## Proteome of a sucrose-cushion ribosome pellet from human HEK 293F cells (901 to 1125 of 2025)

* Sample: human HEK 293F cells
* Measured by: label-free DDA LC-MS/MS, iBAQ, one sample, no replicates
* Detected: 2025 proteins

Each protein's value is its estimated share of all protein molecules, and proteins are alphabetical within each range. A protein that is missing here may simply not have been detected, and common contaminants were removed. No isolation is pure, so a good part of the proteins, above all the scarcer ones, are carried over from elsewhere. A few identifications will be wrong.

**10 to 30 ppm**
* ACOT7, Cytosolic acyl coenzyme A thioester hydrolase [O00154]  usual location: cytoplasm and cytosol
* ADH5, Alcohol dehydrogenase class-3 [P11766]  usual location: cytoplasm
* ADISSP, Adipose-secreted signaling protein [Q9GZN8]  usual location: secreted
* ADRM1, Proteasomal ubiquitin receptor ADRM1 [Q16186]  usual location: cytoplasm and nucleus
* AK1, Adenylate kinase isoenzyme 1 [P00568]  usual location: cytoplasm
* AKAP1, A-kinase anchor protein 1, mitochondrial [Q92667]  usual location: mitochondrion
* AKAP17A, A-kinase anchor protein 17A [Q02040]  usual location: nucleus
* ALDH9A1, 4-trimethylaminobutyraldehyde dehydrogenase [P49189]  usual location: cytoplasm and cytosol
* ALKBH2, DNA oxidative demethylase ALKBH2 [Q6NS38]  usual location: nucleus and nucleolus
* APBB1, Amyloid beta precursor protein binding family B member 1 [O00213]  usual location: cell membrane and cytoplasm
* APIP, Methylthioribulose-1-phosphate dehydratase [Q96GX9]  usual location: cytoplasm
* APMAP, Adipocyte plasma membrane-associated protein [Q9HDC9]  usual location: membrane
* ARCN1, Coatomer subunit delta [P48444]  usual location: cytoplasm and Golgi
* ARHGAP5, Rho GTPase-activating protein 5 [Q13017]  usual location: cytoplasm and cell membrane
* ATP6V1B2, V-type proton ATPase subunit B, brain isoform [P21281]  usual location: apical cell membrane and melanosome
* ATP6V1H, V-type proton ATPase subunit H [Q9UI12]  usual location: cytoplasmic vesicle and clathrin-coated vesicle membrane
* BLVRB, Flavin reductase (NADPH) [P30043]  usual location: cytoplasm
* BOLA3, BolA-like protein 3 [Q53S33]  usual location: mitochondrion
* BSG, Basigin [P35613]  usual location: melanosome and cell membrane
* BUD23, 18S rRNA (guanine-N(7))-methyltransferase [O43709]  usual location: nucleus and nucleoplasm
* CAMLG, Guided entry of tail-anchored proteins factor CAMLG [P49069]  usual location: endoplasmic reticulum
* CASP3, Caspase-3 [P42574]  usual location: cytoplasm
* CAT, Catalase [P04040]  usual location: peroxisome
* CBFB, Core-binding factor subunit beta [Q13951]  usual location: nucleus
* CBX3, Chromobox protein homolog 3 [Q13185]  usual location: nucleus
* CDIPT, CDP-diacylglycerol--inositol 3-phosphatidyltransferase [O14735]  usual location: endoplasmic reticulum and cell membrane
* CDK9, Cyclin-dependent kinase 9 [P50750]  usual location: nucleus and cytoplasm
* CIAPIN1, Anamorsin [Q6FI81]  usual location: cytoplasm and nucleus
* CKAP2, Cytoskeleton-associated protein 2 [Q8WWK9]  usual location: cytoplasm and cytoskeleton
* CKS1B, Cyclin-dependent kinases regulatory subunit 1 [P61024]
* CLIC1, Chloride intracellular channel protein 1 [O00299]  usual location: nucleus and cytoplasm
* CLPX, ATP-dependent clpX-like chaperone, mitochondrial [O76031]  usual location: mitochondrion
* CMAS, N-acylneuraminate cytidylyltransferase [Q8NFW8]  usual location: nucleus
* COMMD7, COMM domain-containing protein 7 [Q86VX2]  usual location: cytoplasmic vesicle
* COMTD1, Catechol O-methyltransferase domain-containing protein 1 [Q86VU5]  usual location: membrane
* COPS5, COP9 signalosome complex subunit 5 [Q92905]  usual location: cytoplasm and cytosol
* COTL1, Coactosin-like protein [Q14019]  usual location: cytoplasm and cytoskeleton
* CPEB4, Cytoplasmic polyadenylation element-binding protein 4 [Q17RY0]  usual location: cytoplasm and cell projection
* CSNK2A1/CSNK2A3, Casein kinase II subunit alpha [P68400]  usual location: nucleus
* CSNK2A2, Casein kinase II subunit alpha' [P19784]  usual location: nucleus and cytoplasm
* CSTB, Cystatin-B [P04080]  usual location: cytoplasm and nucleus
* CSTF1, Cleavage stimulation factor subunit 1 [Q05048]  usual location: nucleus
* CUEDC2, CUE domain-containing protein 2 [Q9H467]  usual location: cytoplasm and nucleus
* CUL1, Cullin-1 [Q13616]
* DBR1, Lariat debranching enzyme [Q9UK59]  usual location: nucleus
* DCAF7, DDB1- and CUL4-associated factor 7 [P61962]  usual location: cytoplasm and nucleus
* DCAKD, Dephospho-CoA kinase domain-containing protein [Q8WVC6]
* DCTN2, Dynactin subunit 2 [Q13561]  usual location: cytoplasm and cytoskeleton
* DDB1, DNA damage-binding protein 1 [Q16531]  usual location: cytoplasm and nucleus
* DDX23, Probable ATP-dependent RNA helicase DDX23 [Q9BUQ8]  usual location: nucleus and chromosome
* DHCR7, 7-dehydrocholesterol reductase [Q9UBM7]  usual location: endoplasmic reticulum
* DNAJC11, DnaJ homolog subfamily C member 11 [Q9NVH1]  usual location: mitochondrion
* DNAJC8, DnaJ homolog subfamily C member 8 [O75937]  usual location: nucleus
* DNAJC9, DnaJ homolog subfamily C member 9 [Q8WXX5]  usual location: nucleus and cytoplasm
* DPM1, Dolichol-phosphate mannosyltransferase subunit 1 [O60762]  usual location: endoplasmic reticulum
* DTX3L, E3 ubiquitin-protein ligase DTX3L [Q8TDB6]  usual location: cytoplasm and nucleus
* DUT, Deoxyuridine 5'-triphosphate nucleotidohydrolase, mitochondrial [P33316]  usual location: nucleus and mitochondrion
* DYNLRB1, Dynein light chain roadblock-type 1 [Q9NP97]  usual location: cytoplasm and cytoskeleton
* DYNLT1, Dynein light chain Tctex-type 1 [P63172]  usual location: Golgi and cytoplasm
* ECHDC1, Ethylmalonyl-CoA decarboxylase [Q9NTX5]  usual location: cytoplasm and cytosol
* ECPAS, Proteasome adapter and scaffold protein ECM29 [Q5VYK3]  usual location: endoplasmic reticulum and endosome
* ELMO2, Engulfment and cell motility protein 2 [Q96JJ3]  usual location: cytoplasm and cytosol
* ELOB, Elongin-B [Q15370]  usual location: nucleus
* EMC8, ER membrane protein complex subunit 8 [O43402]  usual location: endoplasmic reticulum
* EPHA2, Ephrin type-A receptor 2 [P29317]  usual location: cell membrane and cell projection
* EPS15, Epidermal growth factor receptor substrate 15 [P42566]  usual location: cytoplasm and cell membrane
* ERCC3, General transcription and DNA repair factor IIH helicase/translocase subunit XPB [P19447]  usual location: nucleus
* ERO1A, ERO1-like protein alpha [Q96HE7]  usual location: endoplasmic reticulum and Golgi
* ESD, S-formylglutathione hydrolase [P10768]  usual location: cytoplasm and cytoplasmic vesicle
* EXOSC7, Exosome complex component RRP42 [Q15024]  usual location: nucleus and nucleolus
* FAR1, Fatty acyl-CoA reductase 1 [Q8WVX9]  usual location: peroxisome
* GGCT, Gamma-glutamylcyclotransferase [O75223]
* GINS3, DNA replication complex GINS protein PSF3 [Q9BRX5]  usual location: nucleus and chromosome
* GLUL, Glutamine synthetase [P15104]  usual location: cytoplasm and cytosol
* GNA11, Guanine nucleotide-binding protein subunit alpha-11 [P29992]  usual location: cell membrane and cytoplasm
* GNL2, Nucleolar GTP-binding protein 2 [Q13823]  usual location: nucleus and nucleolus
* GNL3L, Guanine nucleotide-binding protein-like 3-like protein [Q9NVN8]  usual location: nucleus and nucleolus
* GNPNAT1, Glucosamine 6-phosphate N-acetyltransferase [Q96EK6]  usual location: Golgi and endosome membrane
* GOLGA1, Golgin subfamily A member 1 [Q92805]  usual location: Golgi and cytoplasmic vesicle
* GOT1, Aspartate aminotransferase, cytoplasmic [P17174]  usual location: cytoplasm
* GPATCH4, G patch domain-containing protein 4 [Q5T3I0]
* GSTM3, Glutathione S-transferase Mu 3 [P21266]  usual location: cytoplasm
* GTF2B, Transcription initiation factor IIB [Q00403]  usual location: nucleus and chromosome
* GTF2H3, General transcription factor IIH subunit 3 [Q13889]  usual location: nucleus
* HAX1, HCLS1-associated protein X-1 [O00165]  usual location: mitochondrion and endoplasmic reticulum
* HCCS, Holocytochrome c-type synthase [P53701]  usual location: mitochondrion and membrane
* HEATR1, HEAT repeat-containing protein 1 [Q9H583]  usual location: nucleus and nucleolus
* HELLS, Lymphoid-specific helicase [Q9NRZ9]  usual location: nucleus
* HELZ, Probable helicase with zinc finger domain [P42694]  usual location: nucleus
* HMGA1, High mobility group protein HMG-I/HMG-Y [P17096]  usual location: nucleus and chromosome
* HNRNPUL2, Heterogeneous nuclear ribonucleoprotein U-like protein 2 [Q1KMD3]  usual location: nucleus
* IDE, Insulin-degrading enzyme [P14735]  usual location: cytoplasm and cytosol
* IDI1, Isopentenyl-diphosphate Delta-isomerase 1 [Q13907]  usual location: peroxisome
* KRR1, KRR1 small subunit processome component homolog [Q13601]  usual location: nucleus and nucleolus
* KRT8, Keratin, type II cytoskeletal 8 [P05787]  usual location: cytoplasm and nucleus
* LACTB, Serine beta-lactamase-like protein LACTB, mitochondrial [P83111]  usual location: mitochondrion
* LAMTOR3, Ragulator complex protein LAMTOR3 [Q9UHA4]  usual location: late endosome membrane
* LCMT1, Leucine carboxyl methyltransferase 1 [Q9UIC8]
* LCP1, Plastin-2 [P13796]  usual location: cytoplasm and cytoskeleton
* LIMS1/LIMS2, LIM and senescent cell antigen-like-containing domain protein 1 [P48059]  usual location: cell junction and focal adhesion
* LRRC40, Leucine-rich repeat-containing protein 40 [Q9H9A6]
* LSM2, U6 snRNA-associated Sm-like protein LSm2 [Q9Y333]  usual location: nucleus
* MAP7, Ensconsin [Q14244]  usual location: cytoplasm and perinuclear region
* MCMBP, Mini-chromosome maintenance complex-binding protein [Q9BTE3]  usual location: nucleus
* METAP2, Methionine aminopeptidase 2 [P50579]  usual location: cytoplasm
* MFN2, Mitofusin-2 [O95140]  usual location: mitochondrion
* MINDY4, Probable ubiquitin carboxyl-terminal hydrolase MINDY-4 [Q4G0A6]
* MLLT11, Protein AF1q [Q13015]  usual location: nucleus and cytoplasm
* MOB1B/MOB1A, MOB kinase activator 1B [Q7L9L4]  usual location: cytoplasm and nucleus
* MORF4L2, Mortality factor 4-like protein 2 [Q15014]  usual location: nucleus
* MPDU1, Mannose-P-dolichol utilization defect 1 protein [O75352]  usual location: membrane
* MPI, Mannose-6-phosphate isomerase [P34949]  usual location: cytoplasm
* MRPL37, Large ribosomal subunit protein mL37 [Q9BZE1]  usual location: mitochondrion
* MRPL39, Large ribosomal subunit protein mL39 [Q9NYK5]  usual location: mitochondrion
* MRPL4, Large ribosomal subunit protein uL4m [Q9BYD3]  usual location: mitochondrion
* MSH3, DNA mismatch repair protein Msh3 [P20585]
* MTR, Methionine synthase [Q99707]  usual location: cytoplasm
* MYEF2, Myelin expression factor 2 [Q9P2K5]  usual location: nucleus
* MYH10, Myosin-10 [P35580]  usual location: cell projection and lamellipodium
* MYL6, Myosin light polypeptide 6 [P60660]
* NAA10, N-alpha-acetyltransferase 10 [P41227]  usual location: cytoplasm and nucleus
* NAGK, N-acetyl-D-glucosamine kinase [Q9UJ70]
* NAT10, RNA cytidine acetyltransferase [Q9H0A0]  usual location: nucleus and nucleolus
* NAT14, Probable N-acetyltransferase 14 [Q8WUY8]  usual location: membrane
* NCAPH2, Condensin-2 complex subunit H2 [Q6IBW4]  usual location: nucleus and chromosome
* NCKAP1, Nck-associated protein 1 [Q9Y2A7]  usual location: cell membrane and cell projection
* NDUFAF1, Complex I intermediate-associated protein 30, mitochondrial [Q9Y375]  usual location: mitochondrion
* NKAP, NF-kappa-B-activating protein [Q8N5F7]  usual location: nucleus
* NOP56, Nucleolar protein 56 [O00567]  usual location: nucleus and nucleolus
* OBI1, ORC ubiquitin ligase 1 [Q5W0B1]  usual location: chromosome
* OLA1, Obg-like ATPase 1 [Q9NTK5]  usual location: cytoplasm and nucleus
* OTUD5, OTU domain-containing protein 5 [Q96G74]  usual location: nucleus
* OTULIN, Ubiquitin thioesterase otulin [Q96BN8]  usual location: cytoplasm
* PCYOX1, Prenylcysteine oxidase 1 [Q9UHG3]  usual location: lysosome
* PDCD2, Programmed cell death protein 2 [Q16342]  usual location: nucleus
* PDCD6, Programmed cell death protein 6 [O75340]  usual location: endoplasmic reticulum and cytoplasmic vesicle
* PDE12, 2',5'-phosphodiesterase 12 [Q6L8Q7]  usual location: mitochondrion
* PEA15, Astrocytic phosphoprotein PEA-15 [Q15121]  usual location: cytoplasm
* PELO, Protein pelota homolog [Q9BRX2]  usual location: cytoplasm
* PFDN2, Prefoldin subunit 2 [Q9UHV9]  usual location: nucleus and cytoplasm
* PIN1, Peptidyl-prolyl cis-trans isomerase NIMA-interacting 1 [Q13526]  usual location: nucleus and cytoplasm
* PLOD1, Procollagen-lysine,2-oxoglutarate 5-dioxygenase 1 [Q02809]  usual location: rough endoplasmic reticulum membrane
* POLR1C, DNA-directed RNA polymerases I and III subunit RPAC1 [O15160]  usual location: nucleus and nucleolus
* PPP2CA/PPP2CB, Serine/threonine-protein phosphatase 2A catalytic subunit alpha isoform [P67775]  usual location: cytoplasm and nucleus
* PPP5C, Serine/threonine-protein phosphatase 5 [P53041]  usual location: nucleus and cytoplasm
* PPP6R3, Serine/threonine-protein phosphatase 6 regulatory subunit 3 [Q5H9R7]  usual location: cytoplasm and nucleus
* PRPF3, U4/U6 small nuclear ribonucleoprotein Prp3 [O43395]  usual location: nucleus
* PRPF6, Pre-mRNA-processing factor 6 [O94906]  usual location: nucleus and nucleoplasm
* PSIP1, PC4 and SFRS1-interacting protein [O75475]  usual location: nucleus
* PSMB5, Proteasome subunit beta type-5 [P28074]  usual location: cytoplasm and nucleus
* PSMD14, 26S proteasome non-ATPase regulatory subunit 14 [O00487]
* PSMD2, 26S proteasome non-ATPase regulatory subunit 2 [Q13200]
* PSMD3, 26S proteasome non-ATPase regulatory subunit 3 [O43242]
* PSMD4, 26S proteasome non-ATPase regulatory subunit 4 [P55036]
* PTBP2, Polypyrimidine tract-binding protein 2 [Q9UKA9]  usual location: nucleus
* PTBP3, Polypyrimidine tract-binding protein 3 [O95758]
* PUDP, Pseudouridine-5'-phosphatase [Q08623]
* PWP2, Periodic tryptophan protein 2 homolog [Q15269]  usual location: nucleus and nucleolus
* RAD23A, UV excision repair protein RAD23 homolog A [P54725]  usual location: nucleus
* RANBP2, E3 SUMO-protein ligase RanBP2 [P49792]  usual location: nucleus and nuclear pore complex
* RANBP3, Ran-binding protein 3 [Q9H6Z4]  usual location: cytoplasm and nucleus
* RBBP4, Histone-binding protein RBBP4 [Q09028]  usual location: nucleus and chromosome
* RBFOX1, RNA binding protein fox-1 homolog [F8VZG9]
* RBM27, RNA-binding protein 27 [Q9P2N5]  usual location: cytoplasm and nucleus
* RBM47, RNA-binding protein 47 [A0AV96]  usual location: nucleus and cytoplasm
* RHOA, Transforming protein RhoA [P61586]  usual location: cell membrane and cytoplasm
* RNF20, E3 ubiquitin-protein ligase BRE1A [Q5VTR2]  usual location: nucleus
* RPA3, Replication protein A 14 kDa subunit [P35244]  usual location: nucleus
* RPP30, Ribonuclease P protein subunit p30 [P78346]  usual location: nucleus and nucleolus
* RRAS2, Ras-related protein R-Ras2 [P62070]  usual location: cell membrane and Golgi
* RWDD1, RWD domain-containing protein 1 [Q9H446]
* SAFB, Scaffold attachment factor B1 [Q15424]  usual location: nucleus
* SART1, U4/U6.U5 tri-snRNP-associated protein 1 [O43290]  usual location: nucleus
* SDF2L1, Stromal cell-derived factor 2-like protein 1 [Q9HCN8]  usual location: endoplasmic reticulum
* SELENOK, Selenoprotein K [Q9Y6D0]  usual location: endoplasmic reticulum and cell membrane
* SEPTIN8, Septin-8 [Q92599]  usual location: cytoplasm and cytoskeleton
* SF3A2, Splicing factor 3A subunit 2 [Q15428]  usual location: nucleus
* SF3B1, Splicing factor 3B subunit 1 [O75533]  usual location: nucleus
* SF3B2, Splicing factor 3B subunit 2 [Q13435]  usual location: nucleus
* SH3BGRL, Adapter SH3BGRL [O75368]  usual location: cytoplasm and cytosol
* SLBP, Histone RNA hairpin-binding protein [Q14493]  usual location: cytoplasm and nucleus
* SLTM, SAFB-like transcription modulator [Q9NWH9]  usual location: nucleus
* SMG9, Nonsense-mediated mRNA decay factor SMG9 [Q9H0W8]
* SNRPA, U1 small nuclear ribonucleoprotein A [P09012]  usual location: nucleus
* SPTLC1, Serine palmitoyltransferase 1 [O15269]  usual location: endoplasmic reticulum
* SRP68, Signal recognition particle subunit SRP68 [Q9UHB9]  usual location: cytoplasm and nucleus
* SRP72, Signal recognition particle subunit SRP72 [O76094]  usual location: cytoplasm and endoplasmic reticulum
* SRRM1, Serine/arginine repetitive matrix protein 1 [Q8IYB3]  usual location: nucleus
* SSRP1, FACT complex subunit SSRP1 [Q08945]  usual location: nucleus and nucleolus
* STARD7, StAR-related lipid transfer protein 7, mitochondrial [Q9NQZ5]  usual location: mitochondrion
* STX12, Syntaxin-12 [Q86Y82]  usual location: endosome membrane and Golgi
* SUPT16H, FACT complex subunit SPT16 [Q9Y5B9]  usual location: nucleus and chromosome
* SUPT5H, Transcription elongation factor SPT5 [O00267]  usual location: nucleus
* SURF4, Surfeit locus protein 4 [O15260]  usual location: endoplasmic reticulum and Golgi
* TALDO1, Transaldolase [P37837]  usual location: nucleus and cytoplasm
* TARBP2, RISC-loading complex subunit TARBP2 [Q15633]  usual location: cytoplasm and perinuclear region
* TATDN1, Deoxyribonuclease TATDN1 [Q6P1N9]  usual location: nucleus
* TBL3, Transducin beta-like protein 3 [Q12788]  usual location: nucleus and nucleolus
* TCOF1, Treacle protein [Q13428]  usual location: nucleus and nucleolus
* THOC2, THO complex subunit 2 [Q8NI27]  usual location: nucleus and cytoplasm
* THOC6, THO complex subunit 6 [Q86W42]  usual location: nucleus
* THYN1, Thymocyte nuclear protein 1 [Q9P016]  usual location: nucleus
* TIMMDC1, Complex I assembly factor TIMMDC1, mitochondrial [Q9NPL8]  usual location: mitochondrion
* TM7SF3, Transmembrane 7 superfamily member 3 [Q9NS93]  usual location: cell membrane
* TMED5, Transmembrane emp24 domain-containing protein 5 [Q9Y3A6]  usual location: endoplasmic reticulum and Golgi
* TMED7, Transmembrane emp24 domain-containing protein 7 [Q9Y3B3]  usual location: endoplasmic reticulum and Golgi
* TMX4, Thioredoxin-related transmembrane protein 4 [Q9H1E5]  usual location: nucleus and endoplasmic reticulum
* TNKS1BP1, 182 kDa tankyrase-1-binding protein [Q9C0C2]  usual location: nucleus and cytoplasm
* TOE1, Target of EGR1 protein 1 [Q96GM8]  usual location: nucleus and nucleolus
* TOM1L1, TOM1-like protein 1 [O75674]  usual location: Golgi and endosome membrane
* TOP1, DNA topoisomerase 1 [P11387]  usual location: nucleus and nucleolus
* TP53, Cellular tumor antigen p53 [P04637]  usual location: cytoplasm and nucleus
* TRMT6, tRNA (adenine(58)-N(1))-methyltransferase non-catalytic subunit TRM6 [Q9UJA5]  usual location: nucleus
* TRMT61A, tRNA (adenine(58)-N(1))-methyltransferase catalytic subunit TRMT61A [Q96FX7]  usual location: nucleus
* TSPAN3, Tetraspanin-3 [O60637]  usual location: membrane
* TTC5, Tetratricopeptide repeat protein 5 [Q8N0Z6]  usual location: nucleus and cytoplasm
* TXNRD2, Thioredoxin reductase 2, mitochondrial [Q9NNW7]  usual location: mitochondrion
* UNK, RING finger protein unkempt homolog [Q9C0B0]  usual location: cytoplasm
* VAT1, Synaptic vesicle membrane protein VAT-1 homolog [Q99536]  usual location: cytoplasm and mitochondrion
* VRK1, Serine/threonine-protein kinase VRK1 [Q99986]  usual location: nucleus and cytoplasm
* WDR36, WD repeat-containing protein 36 [Q8NI36]  usual location: nucleus and nucleolus
* XPNPEP3, Xaa-Pro aminopeptidase 3 [Q9NQH7]  usual location: mitochondrion and cytoplasm
* XRN1, 5'-3' exoribonuclease 1 [Q8IZH2]  usual location: cytoplasm
* YES1, Tyrosine-protein kinase Yes [P07947]  usual location: cell membrane and cytoplasm
* YWHAB, 14-3-3 protein beta/alpha [P31946]  usual location: cytoplasm and melanosome